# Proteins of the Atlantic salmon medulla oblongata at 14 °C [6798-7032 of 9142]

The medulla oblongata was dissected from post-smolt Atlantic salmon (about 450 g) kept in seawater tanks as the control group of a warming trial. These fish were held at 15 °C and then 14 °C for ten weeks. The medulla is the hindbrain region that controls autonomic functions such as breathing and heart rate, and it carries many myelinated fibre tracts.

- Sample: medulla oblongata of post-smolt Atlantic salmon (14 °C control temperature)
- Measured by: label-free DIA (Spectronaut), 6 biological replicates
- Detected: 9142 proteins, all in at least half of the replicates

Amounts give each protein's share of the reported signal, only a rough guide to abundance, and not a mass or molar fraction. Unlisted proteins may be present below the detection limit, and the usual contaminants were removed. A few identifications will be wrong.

Testis-expressed sequence 10 protein (tex10): 5.9 ppm, seen in 5 of 6; Protocadherin-7-like isoform X1 (LOC106577482): 5.9 ppm; Sodium/calcium exchanger 1-like (LOC106563494): 5.9 ppm; Acyl-coenzyme A thioesterase 5-like isoform X1 (LOC106576041): 5.9 ppm; Thiosulfate sulfurtransferase/rhodanese-like domain-containing protein 1 (LOC106604364): 5.9 ppm; T-lymphoma invasion and metastasis-inducing protein 1-like (LOC106581533): 5.8 ppm; SAP domain-containing ribonucleoprotein-like isoform X1 (LOC106583276): 5.8 ppm; Leucine-rich repeat and immunoglobulin-like domain-containing nogo receptor-interacting protein 1-B (LOC106587771): 5.8 ppm; dolichyl-diphosphooligosaccharide--protein glycotransferase (LOC106603544): 5.8 ppm; Thioredoxin-like protein (TXN4A): 5.8 ppm; Guanine nucleotide-binding protein G(S) subunit alpha-like (LOC106566693): 5.8 ppm; Phosphatidylinositol 5-phosphate 4-kinase type-2 gamma-like (LOC106572589): 5.8 ppm; Protein kinase C alpha type-like (LOC106593747): 5.8 ppm; rRNA adenine N(6)-methyltransferase (LOC106610789): 5.8 ppm; DCN1-like protein (LOC106578283): 5.8 ppm; Oxidoreductase GLYR1 isoform X2 (LOC106606272): 5.8 ppm; selenide, water dikinase (LOC106572991): 5.8 ppm; Disks large-associated protein 4 isoform X1 (dlgap4): 5.8 ppm; Rho guanine nucleotide exchange factor 17-like isoform X1 (LOC106613240): 5.8 ppm; Elongation factor 1 gamma (Ef-1g): 5.8 ppm; Brain-specific polypeptide PEP-19 (PEP19): 5.8 ppm; D-2-hydroxyglutarate dehydrogenase, mitochondrial-like isoform X1 (LOC106575380): 5.8 ppm; Mitochondrial import inner membrane translocase subunit (timm9): 5.8 ppm; Insulin-like growth factor 2 mRNA-binding protein 3 isoform X1 (LOC106570533): 5.8 ppm.
Nucleolar protein 58-like (LOC106575044): 5.8 ppm; Arginine N-methyltransferase 3 (ANM3): 5.8 ppm; Serine/threonine-protein phosphatase 4 regulatory subunit 3-like isoform X1 (LOC106607635): 5.8 ppm; Arginyl-tRNA--protein transferase 1 (ate1): 5.8 ppm; Nucleophosmin (LOC106611620): 5.8 ppm; Protein FAM134A (LOC100380703): 5.8 ppm; RNA helicase (LOC106577487): 5.8 ppm; Phosphatidylinositol 4-phosphate 5-kinase type-1 alpha-like (LOC106575371): 5.8 ppm; Centriole, cilia and spindle-associated protein-like (LOC106587491): 5.8 ppm, seen in 5 of 6; Protein angel homolog 2 isoform X1 (angel2): 5.8 ppm; Ribokinase (rbks): 5.8 ppm; LRP chaperone MESD (LOC106562689): 5.8 ppm; UHRF1-binding protein 1-like (LOC106566913): 5.8 ppm; Leucine-rich repeat-containing protein 7-like isoform X1 (LOC106584340): 5.8 ppm; Alpha-parvin-like (LOC106573218): 5.8 ppm; Collagen alpha-1(I) chain-like (LOC106610502): 5.8 ppm, seen in 5 of 6; Unconventional myosin-XVIIIa-like isoform X1 (LOC106581247): 5.8 ppm; Solute carrier family 35 member G2-like (LOC106594280): 5.8 ppm; Fibronectin type-III domain-containing protein 3A-like (LOC106581557): 5.8 ppm; Alpha-ketoglutarate-dependent dioxygenase alkB homolog 6 isoform X1 (alkbh6): 5.8 ppm; Complement C3-like (LOC106590562): 5.8 ppm; Retinol-binding protein 4-B (LOC106578982): 5.8 ppm; PDZ and LIM domain protein 4 (PDLI4): 5.8 ppm, seen in 5 of 6; peptidylprolyl isomerase (LOC106579996): 5.7 ppm.
Polypeptide N-acetylgalactosaminyltransferase 16-like (LOC106572178): 5.7 ppm; Protein unc-13 homolog C-like (LOC106592186): 5.7 ppm; Plasminogen activator inhibitor 1 RNA-binding protein-like isoform X1 (LOC106598504): 5.7 ppm; von Willebrand factor-like (LOC106561860): 5.7 ppm, seen in 3 of 6; Tetratricopeptide repeat protein 27 (ttc27): 5.7 ppm; WASH complex subunit FAM21-like isoform X1 (LOC106613225): 5.7 ppm; Formin-2-like (LOC106560350): 5.7 ppm; Phosphodiesterase (LOC106586468): 5.7 ppm; Peptidyl-prolyl cis-trans isomerase (PPIL1): 5.7 ppm; Serine/threonine-protein kinase LMTK3 isoform X1 (lmtk3): 5.7 ppm, seen in 3 of 6; Alpha/beta hydrolase domain-containing protein 17A-like (LOC106569516): 5.7 ppm; Ubiquitin-like protein NEDD8 (nedd8): 5.7 ppm; Cadherin-10-like (LOC106578577): 5.7 ppm; non-specific serine/threonine protein kinase (LOC106570786): 5.7 ppm; Ankyrin repeat domain-containing protein 34C (ankrd34c): 5.7 ppm, seen in 3 of 6; GMP reductase (LOC106606117): 5.7 ppm; YTH domain-containing family protein (LOC106560907): 5.7 ppm; Ribosome assembly factor mrt4 (MRT4): 5.7 ppm; Rho GTPase-activating protein 33-like isoform X1 (LOC106578439): 5.7 ppm; A-kinase anchor protein 10, mitochondrial-like isoform X1 (LOC106567970): 5.7 ppm; Protein FAM102B-like isoform X1 (LOC106560442): 5.7 ppm; Erythrocyte band 7 integral membrane protein-like (LOC106563232): 5.7 ppm; Dysbindin domain-containing protein 1 isoform X1 (dbnd1): 5.7 ppm; Cysteine and glycine-rich protein 1-like (LOC106582712): 5.7 ppm.
Serine/threonine-protein kinase Nek7 isoform X1 (nek7): 5.7 ppm; BTB/POZ domain-containing protein KCTD6 (KCTD6): 5.7 ppm; Collagen alpha-1(I) chain (LOC100286406): 5.7 ppm; Calmodulin-regulated spectrin-associated protein 2-like isoform X1 (LOC106600572): 5.7 ppm; Probable glutamate--tRNA ligase, mitochondrial (ears2): 5.7 ppm; Endothelial differentiation-related factor 1 homolog (EDF1): 5.7 ppm; Serine/threonine-protein kinase 24-like (LOC106575054): 5.7 ppm, seen in 4 of 6; Tumor necrosis factor alpha-induced protein 2-like (LOC106571120): 5.7 ppm, seen in 5 of 6; Sugar kinase FLJ10986 homolog (FLJXX): 5.7 ppm; RAS guanyl-releasing protein 2 (rasgrp2): 5.7 ppm, seen in 5 of 6; Teneurin-1-like isoform X1 (LOC106567800): 5.7 ppm; RNA-binding protein 6-like isoform X1 (LOC106565987): 5.7 ppm; CCA tRNA nucleotidyltransferase 1, mitochondrial isoform X1 (TRNT1): 5.7 ppm; Protein FAN (nsmaf): 5.7 ppm; receptor protein-tyrosine kinase (LOC106603099): 5.7 ppm; Protein kinase C alpha type-like (LOC106592127): 5.7 ppm; Neuroligin-2-like isoform X1 (LOC106563375): 5.7 ppm; Arylacetamide deacetylase (AAAD): 5.7 ppm; Casein kinase II subunit alpha'-like (LOC106587980): 5.6 ppm; guanylate cyclase (LOC106605334): 5.6 ppm; 39S ribosomal protein L10, mitochondrial (mrpl10): 5.6 ppm; Serine/arginine-rich splicing factor 11-like isoform X1 (LOC106599769): 5.6 ppm; Protocadherin Fat 2-like (LOC106604189): 5.6 ppm, seen in 4 of 6; E3 ubiquitin-protein ligase listerin (ltn1): 5.6 ppm.
Tenascin-like isoform X1 (LOC106567724): 5.6 ppm; Sorting nexin-15 (snx15): 5.6 ppm; Nidogen-2 isoform X1 (nid2): 5.6 ppm; Oxysterol-binding protein (LOC106586252): 5.6 ppm; ADP-ribosylation factor GTPase-activating protein 3 (ARFG3): 5.6 ppm; RasGAP-activating-like protein 1 isoform X1 (LOC106585515): 5.6 ppm; Zinc finger protein 638-like (LOC106560508): 5.6 ppm; LIM domain-containing protein 2-like isoform X1 (LOC106601611): 5.6 ppm; HIG1 domain family member 1A (HIG1A): 5.6 ppm; N6-adenosine-methyltransferase 70 kDa subunit (mettl3): 5.6 ppm; Intraflagellar transport protein 122 homolog isoform X2 (ift122): 5.6 ppm; protein-histidine N-methyltransferase (LOC100195551): 5.6 ppm; RNA-binding protein Luc7-like 1 (LOC106578278): 5.6 ppm; Serine/arginine repetitive matrix protein 2-like (LOC106600666): 5.6 ppm, seen in 4 of 6; Cytochrome P450 3A27 (LOC106594168): 5.6 ppm; Phosphatidylinositol-3-phosphate phosphatase (LOC106579950): 5.6 ppm; tRNA-t(6)A37 methylthiotransferase (CDKAL): 5.6 ppm; sphingomyelin phosphodiesterase (LOC106573651): 5.6 ppm; DAZ-associated protein 1-like isoform X1 (LOC106613649): 5.6 ppm, seen in 5 of 6; Notchless protein homolog 1 (nle1): 5.6 ppm; Cleavage and polyadenylation specificity factor subunit 2 (CPSF2): 5.6 ppm; cAMP-dependent protein kinase (prkacb): 5.6 ppm; cyclic pyranopterin monophosphate synthase (LOC106610594): 5.6 ppm, seen in 5 of 6; non-specific serine/threonine protein kinase (LOC106570344): 5.6 ppm.
WAS/WASL-interacting protein family member 1-like (LOC106594394): 5.6 ppm, seen in 4 of 6; Endoribonuclease LACTB2 (lactb2): 5.6 ppm; RPE-retinal G protein-coupled receptor-like (LOC106578844): 5.6 ppm; Sodium channel protein (LOC106574562): 5.6 ppm, seen in 5 of 6; Serine/threonine-protein phosphatase CPPED1 (LOC106609556): 5.6 ppm; Ras/Rap GTPase-activating protein SynGAP-like isoform X1 (LOC106588535): 5.6 ppm; Microtubule-associated protein 6 homolog (LOC106569659): 5.6 ppm; non-specific serine/threonine protein kinase (LOC106585243): 5.6 ppm; Annexin (LOC106592324): 5.6 ppm; Ryanodine receptor 2-like (LOC106591558): 5.6 ppm; 45 kDa calcium-binding protein (LOC106572562): 5.6 ppm, seen in 3 of 6; Ras-related protein Rab-26-like (LOC106589217): 5.6 ppm; Mitochondrial import inner membrane translocase subunit tim16-like (LOC106606503): 5.6 ppm; Spondin-1 (LOC106562306): 5.6 ppm; Diacylglycerol kinase (LOC106561949): 5.5 ppm; Calpastatin (ICAL): 5.5 ppm; receptor protein-tyrosine kinase (LOC106613872): 5.5 ppm; Wiskott-Aldrich syndrome protein family member (LOC106588772): 5.5 ppm; Coiled-coil domain-containing protein 43 (LOC106596225): 5.5 ppm; fructose-bisphosphatase (fbp2): 5.5 ppm, seen in 4 of 6; CWF19-like protein 1 (cwf19l1): 5.5 ppm; Ras GTPase-activating-like protein IQGAP1 isoform X1 (LOC106580416): 5.5 ppm, seen in 4 of 6; MAP7 domain-containing protein 1-like isoform X1 (LOC106605129): 5.5 ppm; Prominin-1-A-like (LOC106576862): 5.5 ppm.
DNA-directed RNA polymerases I and III subunit RPAC1 (RPAC1): 5.5 ppm; Ganglioside-induced differentiation-associated protein 2 isoform X1 (gdap2): 5.5 ppm, seen in 5 of 6; Heterogeneous nuclear ribonucleoprotein C-like isoform X1 (LOC106600345): 5.5 ppm; Proline-, glutamic acid- and leucine-rich protein 1 (LOC106577888): 5.5 ppm; Synaptotagmin-like protein 5 isoform X1 (LOC106582138): 5.5 ppm; Laminin subunit alpha-2 (lama2): 5.5 ppm; Neurobeachin-like isoform X1 (LOC106563648): 5.5 ppm; Tyrosine-protein phosphatase non-receptor type 9-like (LOC106573036): 5.5 ppm; Neurabin-2 (LOC100380747): 5.5 ppm; Synaptopodin-like (LOC106604157): 5.5 ppm; Serine/threonine-protein kinase 24-like (LOC106582457): 5.5 ppm; Calpain-7-like (LOC106581255): 5.5 ppm; Nuclear inhibitor of protein phosphatase 1-like (LOC106605108): 5.5 ppm, seen in 5 of 6; Long-chain-fatty-acid--CoA ligase 4 isoform X1 (acsl4): 5.5 ppm; Regulation of nuclear pre-mRNA domain-containing protein 2-like (LOC106588187): 5.5 ppm; Coiled-coil domain-containing protein 93 (ccdc93): 5.5 ppm; Protein bicaudal D homolog 2-like isoform X1 (LOC106583446): 5.5 ppm; Ubiquitin-associated domain-containing protein 1 (LOC106579794): 5.5 ppm; SRC kinase signaling inhibitor 1-like isoform X1 (LOC106589319): 5.5 ppm; Transcription elongation factor SPT4 (SPT4H): 5.5 ppm; Nuclear pore complex protein Nup50-like (LOC106591976): 5.5 ppm; Leucine zipper protein 1-like (LOC106562166): 5.5 ppm; Zinc finger protein 638-like isoform X1 (LOC106602204): 5.5 ppm; Formin-binding protein 1-like isoform X1 (LOC106580130): 5.5 ppm.
Progressive ankylosis protein homolog B-like isoform X1 (LOC106590161): 5.5 ppm; 5'-deoxynucleotidase HDDC2 (hddc2): 5.5 ppm; Beta-ureidopropionase (BUP1): 5.5 ppm; Ras-related protein Rab-9A-like (LOC106581920): 5.5 ppm; Nuclear receptor coactivator 7-like isoform X1 (LOC106571501): 5.5 ppm; phosphoenolpyruvate carboxykinase (GTP) (pck2): 5.5 ppm; 17-beta-hydroxysteroid dehydrogenase 14 (DHB14): 5.5 ppm; Mannose-binding protein C-like (LOC106602032): 5.5 ppm; Ribosome-binding protein 1-like isoform X1 (LOC106611598): 5.5 ppm; Eukaryotic translation initiation factor 4B-like isoform X1 (LOC106572753): 5.5 ppm; Vesicular integral-membrane protein VIP36-like isoform X1 (LOC106612240): 5.5 ppm; Calcium/calmodulin-dependent protein kinase type IV (camk4): 5.4 ppm; Glyceraldehyde-3-phosphate dehydrogenase (gapdh): 5.4 ppm, seen in 4 of 6; Protein zer-1 homolog (LOC106570444): 5.4 ppm; Regulator of G-protein signaling 6-like isoform X1 (LOC106588600): 5.4 ppm; Metastasis suppressor protein 1-like isoform X1 (LOC106569924): 5.4 ppm, seen in 5 of 6; 2-aminoethanethiol dioxygenase-like (LOC106591225): 5.4 ppm; IQ motif and SEC7 domain-containing protein 3-like isoform X1 (LOC106573430): 5.4 ppm; Copine-8-like (LOC106572842): 5.4 ppm; Arylsulfatase A (arsa): 5.4 ppm; Vacuolar protein sorting-associated protein 8 homolog (LOC106594890): 5.4 ppm; RNA helicase (LOC106606756): 5.4 ppm, seen in 5 of 6; MAGUK p55 subfamily member 3-like isoform X1 (LOC106579097): 5.4 ppm; Heterogeneous nuclear ribonucleoprotein C-like isoform X1 (LOC106569367): 5.4 ppm.
Beclin-1 (becn1): 5.4 ppm; Trimeric intracellular cation channel type B-like isoform X1 (LOC106568452): 5.4 ppm, seen in 5 of 6; activating signal cointegrator 1 complex subunit 3-like (LOC106579054): 5.4 ppm; Synaptotagmin-11-like (LOC106580174): 5.4 ppm; Protein phosphatase 1H-like (LOC106575999): 5.4 ppm; 40S ribosomal protein S8 (LOC106596289): 5.4 ppm; Ubiquitin carboxyl-terminal hydrolase (usp16): 5.4 ppm, seen in 4 of 6; Calpastatin (LOC101448033): 5.4 ppm; Disks large-associated protein 4-like isoform X1 (LOC106566907): 5.4 ppm; Junctional adhesion molecule C-like (LOC106603674): 5.4 ppm; Galectin-3-binding protein (LG3BP): 5.4 ppm; Phosphatidylinositol-binding clathrin assembly protein-like isoform X1 (LOC106578047): 5.4 ppm; Retinoic acid receptor responder protein 3-like (LOC106560602): 5.4 ppm; Selenocysteine lyase (SCLY): 5.4 ppm; COMM domain-containing protein 1 (LOC106585818): 5.4 ppm, seen in 4 of 6; Myotubularin-related protein 13-like isoform X1 (LOC106562098): 5.4 ppm; peptidylprolyl isomerase (FKBP8): 5.4 ppm; Selenoprotein O (LOC106561403): 5.4 ppm; Methionine--tRNA ligase, mitochondrial (mars2): 5.4 ppm; TIP41-like protein (TIP41): 5.4 ppm; phosphatidylinositol-3-phosphatase (LOC106612032): 5.4 ppm; Protein transport protein Sec61 subunit alpha isoform B (LOC106565561): 5.4 ppm; Target of rapamycin complex subunit lst8 (mlst8): 5.4 ppm; Protein-L-isoaspartate(D-aspartate) O-methyltransferase isoform X1 (LOC106607750): 5.4 ppm.
Dysbindin (DTBP1): 5.4 ppm; Elongation of very long chain fatty acids protein 1 (elov7): 5.4 ppm; THO complex subunit 3-like (LOC106604138): 5.4 ppm; Far upstream element-binding protein 1-like isoform X1 (LOC106569753): 5.4 ppm; NEDD8-conjugating enzyme UBE2F-like (LOC106582389): 5.4 ppm; Calpain-1 catalytic subunit (CAN1): 5.4 ppm; Annexin (ANX2A): 5.4 ppm; Adenylate cyclase type 9 isoform X1 (adcy9): 5.4 ppm; Protein spinster homolog 1-like (LOC106600742): 5.4 ppm; Cocaine- and amphetamine-regulated transcript precursor (CART): 5.4 ppm; ubiquitinyl hydrolase 1 (LOC106575950): 5.4 ppm; Zinc-binding protein A33-like (LOC106605724): 5.4 ppm; DNA topoisomerase (TOP3B): 5.4 ppm; Homer protein homolog 3 isoform X1 (homer3): 5.4 ppm; Hypoxanthine-guanine phosphoribosyltransferase-like isoform X1 (LOC106561348): 5.4 ppm; Solute carrier family 25 member 46-like (LOC106568342): 5.4 ppm, seen in 5 of 6; Ribosome biogenesis protein wdr12 (wdr12): 5.4 ppm; Kaptin (KPTN): 5.4 ppm; NACHT, LRR and PYD domains-containing protein 12-like isoform X1 (LOC106592313): 5.4 ppm.